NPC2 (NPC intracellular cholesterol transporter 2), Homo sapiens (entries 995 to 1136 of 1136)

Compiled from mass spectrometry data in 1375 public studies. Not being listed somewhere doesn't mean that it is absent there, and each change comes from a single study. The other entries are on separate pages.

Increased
• human ReNcell neural stem cells differentiated into neurons | day 3 vs day 0 of neuronal induction, 3D culture | 2.2-fold (n=2); this study has 2 more such comparisons
• human RPTEC/TERT1 renal proximal tubular epithelial cells | FLCN knockout vs FLCN wild-type | 1.6-fold (n=3)
• human SEM B-cell acute lymphoblastic leukemia cells carrying an auxin-inducible degron on CTCF | CTCF degradation by IAA (48 h) vs untreated | 1.4-fold (n=3)
• human SH-SY5Y neuroblastoma cells | retinoic acid (7 days) vs vehicle | 2.6-fold (n=3)
• human SH-SY5Y neuroblastoma cells | differentiated vs undifferentiated, wild type | 2-fold (n=3)
• human SH-SY5Y neuroblastoma cells | FT671 vs DMSO, undifferentiated | 3.1-fold (n=3)
• human SH-SY5Y neuroblastoma cells | retinoic acid in 10% FBS for 6 days vs undifferentiated | 2.9-fold (n=3)
• human SH-SY5Y neuroblastoma cells | retinoic acid then retinoic acid plus TPA in 10% FBS for 6 days vs undifferentiated | 3.3-fold (n=3)
• human SH-SY5Y neuroblastoma cells | retinoic acid in 3% FBS for 6 days vs undifferentiated | 2-fold (n=3)
• human SH-SY5Y neuroblastoma cells | retinoic acid then retinoic acid plus TPA in 3% FBS for 6 days vs undifferentiated | 2.8-fold (n=3)
• human SH-SY5Y neuroblastoma cells | differentiation for 10 days vs undifferentiated, wild type | 2.8-fold (n=3)
• human SK-ES-1 Ewing sarcoma cells with doxycycline-inducible EWSR1-FLI1 shRNA | doxycycline-induced EWSR1-FLI1 knockdown vs untreated | 1.5-fold (n=3)
• skin tape strips from adults with moderate-to-severe atopic dermatitis, abrocitinib arm | abrocitinib 4 weeks vs before treatment, lesional skin | 2.2-fold (n=11)
• human SK-N-BE2 neuroblastoma cells expressing Cas9 | MPP8 knockout vs non-targeting control | quantified only in MPP8 knockout (n=3)
• human SUM159 breast cancer cells | MZ1-resistant vs parental | 2.7-fold (n=4)
• syncytiotrophoblasts differentiated in culture from human trophoblast stem cells | BAP1 overexpression vs control, after syncytiotrophoblast differentiation | 1.5-fold (n=3)
• PMA-differentiated human THP-1 macrophages vs human THP-1 cells | PMA-differentiated M0 macrophages vs undifferentiated THP-1 monocytes | 5.4-fold (n=3)
• human naive pluripotent stem cells differentiated in 2D culture toward trophectoderm | 2% DMSO vs N2B27 medium without DMSO | 2.1-fold
• human U251 glioblastoma cells under continuous temozolomide treatment | temozolomide for 6 days vs untreated | 1.8-fold (n=5)
• human U251 glioblastoma cells under continuous temozolomide treatment | temozolomide for 10 days vs untreated | 2-fold (n=5)
• human U251 glioblastoma cells under continuous temozolomide treatment | temozolomide for 13 days vs untreated | 1.7-fold (n=5)
• urine of adult people | CKD stage 5 vs healthy controls | 2.9-fold (n=6)
• urine of adult people | CKD stage 5 vs CKD stage 1 | 2.5-fold (n=9)
• uterine fibroid tissue from women undergoing surgery vs uterine myometrium tissue from women undergoing surgery for uterine fibroids | fibroid vs myometrium | 1.3-fold (n=39)
• human VCaP prostate cancer cells after 2 days in hormone-deprived medium | 1 nM R1881 for 14 h vs DMSO | 1.6-fold (n=3)
• human WERI-RB1 retinoblastoma cells | etoposide-resistant WERI-ETOR vs parental WERI-RB1 | 1.8-fold (n=5)
• secreted proteins in culture medium of human WI-26 fibroblasts | GRASP55 knockout vs wild type | 1.8-fold (n=4)
• human WI-38 fibroblast cells | aging vs control | 3.1-fold

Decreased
• human A549 lung carcinoma cells (lysate) | actinomycin D + nutlin-3a vs untreated | 1.9-fold (n=3)
• primary human brain astrocytes cultured from healthy cortical tissue | SARS-CoV-2 infection vs mock | 1.6-fold (n=3)
• primary human brain astrocytes cultured from healthy cortical tissue | HIV-1 and SARS-CoV-2 co-infection vs mock | 1.4-fold (n=3)
• human BT-549 breast cancer cells vs human MCF-10A breast epithelial cells | BT-549 triple-negative breast cancer cells vs non-tumorigenic MCF-10A cells | 7.5-fold (n=9)
• human C3A hepatocellular carcinoma cells | 3D culture vs 2D culture | 2.2-fold (n=3)
• human Calu-3 cells | SARS-CoV-2 infection (24 h) vs mock | 1.6-fold (n=3)
• human Calu-3 lung adenocarcinoma cells | ancestral SARS-CoV-2 (3 days) vs UV-inactivated ancestral virus | 1.5-fold (n=3)
• human Calu-3 lung adenocarcinoma cells | alpha variant SARS-CoV-2 (3 days) vs not infected | 1.4-fold (n=3)
• human Calu-3 lung adenocarcinoma cells | ancestral SARS-CoV-2 (7 days) vs UV-inactivated ancestral virus | 2.3-fold (n=3)
• human Calu-3 lung adenocarcinoma cells | ancestral SARS-CoV-2 (7 days) vs not infected | 2-fold (n=3)
• human Calu-3 lung adenocarcinoma cells | alpha variant SARS-CoV-2 (7 days) vs not infected | 2.3-fold (n=3)
• human cerebral organoids derived from stem cells | day 43 vs day 0 of differentiation | 1.5-fold (n=4)
• cerebrospinal fluid from human donors | 1% blood spike-in vs no blood | 5.5-fold (n=4)
• cerebrospinal fluid from human patients | subarachnoid hemorrhage vs control | 2-fold (n=4)
• normal human dermal fibroblasts cultured in vitro | conversion into adipocyte-like cells vs non-converted fibroblasts | 1.7-fold (n=6)
• human DLD-1 colorectal cancer cells | WEHI-092 (10 µM, 6 h) vs DMSO | 1.5-fold (n=5)
• human DLD-1 colorectal adenocarcinoma cells | WEHI-092 (6 h) vs DMSO | 1.5-fold (n=5)
• human HaCaT keratinocyte cell line | UVA irradiation (24 h) vs unirradiated | 1.6-fold (n=5)
• human HEK293 Flp-In T-REx cells | ATP5MG-tFT vs ILE-Deg-tFT expression | 1.9-fold (n=4)
• extracellular vesicles from human HEK-293T cells | TSPAN2 overexpression vs CD63 overexpression | quantified only in CD63 (n=3)
• human HEK293T cells | MG132 vs DMSO in complete medium | 1.7-fold (n=4)
• human HEK293T cells | MG132 vs DMSO in cysteine-free medium | 1.6-fold (n=4)
• culture medium of differentiated human HepaRG cells | 10 µM tebufenpyrad vs DMSO solvent control, 24 h | 2.4-fold (n=3)
• immature hepatocytes (day 16 of differentiation) derived from human embryonic stem cells | HNF4A DNA-binding domain deletion vs wild type, at day 16 | 2.4-fold (n=4)
• human HFFF-TERT fibroblasts | MG132 (from 2 h after infection) vs no MG132, in vaccinia virus infection at 12 h | 1.3-fold (n=3)
• human HFFF-TERT telomerase-immortalised foreskin fibroblasts | MVA infection (12 h) vs mock-infected | 1.4-fold (n=2)
• human HFFF-TERT telomerase-immortalised foreskin fibroblasts | MVA infection (18 h) vs mock-infected | 1.4-fold (n=2)
• human HFFF-TERT telomerase-immortalised foreskin fibroblasts | MVA infection with cytosine arabinoside (18 h) vs mock-infected | 1.4-fold (n=2)
• human Huh7 hepatoma cells | MERS-CoV infection (24 h) vs mock | 1.3-fold (n=3)
• secretome (conditioned medium) of human Huh-7 cells | 5 uM alpha-amanitin (24 h) vs DMSO control | 1.8-fold (n=2)
• human iPSC-derived NGN2-induced glial-free excitatory neurons (igNeurons) differentiated from iPSCs | 9 days of differentiation vs undifferentiated iPSCs | 2.1-fold (n=3)
• human iPSC-derived NGN2-induced glial-free excitatory neurons (igNeurons) differentiated from iPSCs | day 40 neurons vs undifferentiated iPSCs | 7.2-fold (n=3)
• human iPSC-derived cells carrying doxycycline-inducible NGN2, cultured feeder-free | day 14 of neuronal induction vs undifferentiated iPSCs | 1.5-fold (n=3)
• human iPSC-derived cardiomyocytes | day 60 vs day 5 of maturation, wild type | 2.3-fold (n=3)
• human iPSC-derived endothelial cells vs human induced pluripotent stem cells | iPSC-derived endothelial cells (day 21) vs undifferentiated iPSCs | 2.1-fold (n=3)
• human induced pluripotent stem cells differentiated into keratinocytes in culture | passage 0 vs day 17 of differentiation | 4.4-fold (n=5)
• macrophages differentiated from human induced pluripotent stem cells | IFNγ plus LPS vs IL-4 (48 h) | 1.6-fold (n=3)
• human KOLF2.1J iPSCs differentiated into neurons in culture | day 3 of neuronal differentiation vs undifferentiated iPSCs | 1.5-fold (n=5)
• human KOLF2.1J iPSCs differentiated into neurons in culture | day 14 of neuronal differentiation vs undifferentiated iPSCs | 1.6-fold (n=5)
• human KOLF2.1J iPSCs differentiated into neurons in culture | day 21 of neuronal differentiation vs undifferentiated iPSCs | 1.8-fold (n=5)
• human K029A melanoma cells | chronic BRAF-inhibitor resistant vs parental, both DMSO-treated | 1.9-fold (n=3)
• lysosomes isolated by Lyso-IP from human K562 CRISPRi cells (total lysosomal extract) | ATP6V1E1 knockdown vs non-targeting control | 4.9-fold (n=3)
• human K562 chronic myeloid leukemia cells and their imatinib-resistant derivative ImR | imatinib-resistant ImR vs parental K562, both drug-free | 1.6-fold (n=4)
• liver tissue from patients with hepatocellular carcinoma | hepatocellular carcinoma tumor vs adjacent non-tumor tissue | 1.6-fold (n=124)
• surgically resected lung tissue from lung adenocarcinoma patients | lung adenocarcinoma vs matched adjacent normal lung | 1.6-fold (n=22)
• lung tissue of non-small cell lung cancer patients | lung tumor vs normal tumor-adjacent tissue | 2-fold (n=25)
• primary non-small cell lung tumours from patients | squamous cell carcinoma vs adenocarcinoma | 2.5-fold (n=24)
• IL-2 expanded human MAIT cells isolated from blood and cultured | stimulation (anti-CD3/CD28, IL-12, IL-18, 18 h) vs IL-2 only | 1.7-fold (n=4)
• mitochondria isolated from human MCF-7 cells | ruxolitinib vs untreated, both in hypoxia (1% O2) | 2.2-fold
• human MCF-7 breast cancer cells | human plasma-like medium vs conventional DMEM, both in 2D culture | 1.9-fold (n=4)
• human MDA-MB-231 breast cancer cells | PLXNB2 siRNA knockdown vs control siRNA, both as clusters | 2-fold (n=3)
• human MDA-MB-231 breast cancer cells | CX-5461 (18 h) vs untreated | 1.5-fold (n=5)
• human MDA-MB-231 breast cancer cells vs human MCF-10A breast epithelial cells | MDA-MB-231 triple-negative breast cancer cells vs non-tumorigenic MCF-10A cells | 1.9-fold (n=9)
• human MM1.S multiple myeloma cells | dexamethasone plus spironolactone 10 µM vs solvent control | 2-fold (n=4)
• human MM1.S multiple myeloma cells | dexamethasone plus spironolactone 10 µM vs dexamethasone alone | 1.7-fold (n=4)
• in vitro polarized macrophages derived from blood monocytes of healthy donors | M1 polarization (LPS + IFN-gamma) vs M2 polarization (IL-4 + IL-13) | 1.7-fold (n=3)
• human NCI-H510 small cell lung cancer cells with doxycycline-inducible ONECUT2 | ONECUT2 induction with doxycycline vs uninduced | 1.5-fold (n=4)
• human OE33 oesophageal adenocarcinoma cells | radioresistant OE33R vs parental radiosensitive OE33P | 2.7-fold (n=4)
• human PaTu-8902 pancreatic cancer cells | 5 uM brequinar (7 days) vs DMSO | 1.4-fold (n=3)
• human induced pluripotent stem cell-derived retinal pigment epithelium monolayers | 12 h after enzymatic dissociation vs undissociated monolayer | 1.3-fold (n=3)
• human induced pluripotent stem cell-derived retinal pigment epithelium monolayers | 48 h after enzymatic dissociation vs undissociated monolayer | 1.9-fold (n=3)
• secreted proteins in serum-free culture medium of human hTERT RPE-1 cells | MIA3/TANGO1-edited clones vs wild type | 1.6-fold (n=3)
• human RPE1 cells arrested in G1 with palbociclib | palbociclib alone (enlarged) vs palbociclib plus Torin1 for 6 days | 1.3-fold (n=3)
• human RPE1 cells arrested in G1 with palbociclib | enlarged cells vs contact-inhibited cells, both in palbociclib for 6 days | 2.5-fold (n=3)
• human pluripotent stem cells differentiating into cerebral organoids | 4 days vs 0 min of differentiation | 1.3-fold (n=4)
• human SW620 colorectal adenocarcinoma cells vs human SW480 colorectal adenocarcinoma cells | SW620 vs SW480 cells | 3.1-fold (n=3)
• in vitro stimulated primary human T cells | chronic vs acute stimulation at day 6 | 2.5-fold (n=3)
• in vitro stimulated primary human T cells | chronic vs acute stimulation at day 8 | 5.9-fold (n=3)
• formalin-fixed paraffin-embedded testis biopsies from men with azoospermia | Sertoli cell only syndrome vs obstructive azoospermia with normal spermatogenesis | 1.6-fold (n=9)
• PMA-differentiated human THP-1 macrophages | MVA infection with cytosine arabinoside (12 h) vs mock-infected (12 h) | 1.4-fold (n=2)
• human U-2 OS osteosarcoma cells | CPSF6 knockdown vs non-silencing control, both at 37 °C | 1.7-fold (n=4)
• human U-2 OS osteosarcoma cells | CPSF6 knockdown vs non-silencing control, both at 39 °C | 1.6-fold (n=4)
• human U-2 OS osteosarcoma cells | 32 °C vs 37 °C in non-silencing control cells | 2-fold (n=4)
• human U-2 OS osteosarcoma cells | IFN-γ (24 h) vs untreated control at 24 h | 1.8-fold (n=3)
• vitreous humor of patients undergoing vitrectomy, depleted of abundant proteins | proliferative diabetic retinopathy vs idiopathic epiretinal membrane | 2.6-fold (n=4)
• vitreous humor of patients undergoing vitrectomy, depleted of abundant proteins | proliferative diabetic retinopathy vs age-related macular degeneration | 2.2-fold (n=3)

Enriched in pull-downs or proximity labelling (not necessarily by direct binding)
• anti-FLAG pull-downs from human cells expressing FLAG-tagged constructs | RP11-433J24.5 microprotein pull-down vs FLAG control | quantified only in RP11-433J24.5 bait (n=3)
• lysosome immunoprecipitates (LysoIP, HA-tagged) from patient-derived glioblastoma stem-like cells vs FLAG-tag control immunoprecipitates from patient-derived glioblastoma stem-like cells | HA lysosome IP vs FLAG control IP, both mepazine-treated | quantified only in HA mepazine (n=4)
• lysosome immunoprecipitations from human 293T cells expressing tagged TMEM192 | TMEM192-3xHA vs TMEM192-2xFLAG IP, in parental cells | 380-fold (n=4)
• lysosome immunoprecipitations from human 293T cells expressing tagged TMEM192 | TMEM192-3xHA vs TMEM192-2xFLAG IP, in TECPR2 mutant cells | 470-fold (n=4)
• probe-labelled protein enrichments from human HEK293T cells | proN6pA probe (100 µM) vs DMSO | quantified only in proN6pA 100 µM (n=4)
• streptavidin pull-downs of newly synthesized extracellular matrix proteins from human NCI-H358 lung carcinoma cell tumoroids | Ac4GalNAz-labelled pull-down vs vehicle (DMSO) pull-down | quantified only in tumoroid Ac4GalNAz (n=4)
• primary high-grade serous ovarian cancer cells derived from patient ascites and cultured ex vivo | 3D spheres enriched for cancer stem cells vs adherent 2D culture | 2.3-fold (n=10)

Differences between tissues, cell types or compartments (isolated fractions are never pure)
• Homo sapiens A549 cells | late vs early endosomes, infected without amphotericin B | 5.5-fold higher (n=3)
• Homo sapiens | primary adipocytes vs stromal vascular fraction | 4.4-fold lower (n=7)
• Homo sapiens blood plasma | extracellular vesicles vs neat plasma | 2.4-fold lower (n=2, technical repeats)
• extracellular vesicles isolated by density gradient from postmortem brain tissue of individuals with Alzheimer's disease | density fraction 4 (endo-lysosomal-enriched EVs) vs fraction 1 (plasma membrane-enriched EVs) | 1.6-fold lower (n=8)
• extracellular vesicles isolated by density gradient from postmortem brain tissue of individuals with Alzheimer's disease | density fraction 8 vs fraction 1 | 4.5-fold lower (n=5)
• Homo sapiens CD4+ T cells | nucleus vs cytosol, resting cells | 3.8-fold lower (n=3)
• Homo sapiens CD4+ T cells | membrane/organelle fraction vs cytosol, resting cells | 2.1-fold lower (n=3)
• cortical brain tissue of healthy adult humans | isolated cerebral vessels vs bulk cortical tissue | 2.1-fold lower (n=4)
• Homo sapiens cerebrospinal fluid | extracellular vesicles vs input CSF | 10-fold lower (n=2, technical repeats)
• Homo sapiens | cultured fibroblasts vs cultured keratinocytes | 4.8-fold lower (n=5)
• conditioned medium of human DiFi colorectal cancer cells | supermeres vs extracellular vesicle pellet, 2D culture | quantified only in Supermere 2D (n=3)
• laser-capture microdissected formalin-fixed lung tissue from humans | epithelium overlying fibroblastic foci vs IPF alveoli | 2.7-fold higher (n=11)
• laser-microdissected epithelial cells from human fallopian tube lesions and high-grade serous carcinoma | FOXJ1-positive vs FOXJ1-negative epithelium | 1.6-fold higher (n=25)
• Homo sapiens | fibroblasts vs iPSCs | 2.3-fold higher (n=3)
• Homo sapiens | foreskin fibroblasts vs H9 embryonic stem cells | 1.3-fold higher (n=3)
• Homo sapiens HBMEC/ciB cells | plasma membrane vs crude membrane in HBMEC/ciB cells | 1.8-fold lower (n=3)
• Homo sapiens hCMEC/D3 cells | plasma membrane vs crude membrane in hCMEC/D3 cells | 2-fold lower (n=3)
• Homo sapiens | immortalized HCMEC/D3 cells vs primary HBMVEC | 1.6-fold lower (n=3)
• Homo sapiens HEK293F cells | nuclear fraction vs cytoplasmic fraction | quantified only in cytoplasm input (n=4)
• Homo sapiens | HT-29 cells vs iPSCs | 2.1-fold lower (n=3)
• Homo sapiens | hiPS cells vs HEK293 cells, both carrying inducible KRAB-dCas9 | 3.9-fold higher (n=3)
• sorted cells of the IDH1-mutant astrocytoma-derived line LGG275 after growth factor withdrawal | CD44-negative GLAST-negative oligodendrocyte-like cells vs CD44-positive GLAST-positive astrocyte-like cells | 1.8-fold lower (n=3)
• Homo sapiens | MCF-7 vs HEK293 cells | 4-fold lower (n=3)
• extracellular vesicles from human MDA-MB-231 breast cancer cells | MoVes vs small EVs | 4.4-fold higher (n=3)
• human neural stem cells | nucleus vs whole cell input | 3.5-fold lower (n=4)
• human neural stem cells | nucleus vs cytosol | 4.2-fold lower (n=4)
• Homo sapiens | PC3 vs 22RV1 cells, both vehicle controls in full medium | 3.7-fold lower (n=2)
• Homo sapiens | RKO cells vs iPSCs | 2.3-fold lower (n=3)
• Homo sapiens | skull vs vertebra | 2-fold lower (n=15)
• Homo sapiens | fibroblast-like synoviocytes vs mesenchymal stromal cells | 2.8-fold higher (n=5)
• Homo sapiens | whole adipose tissue vs stromal vascular fraction | 1.8-fold lower (n=7)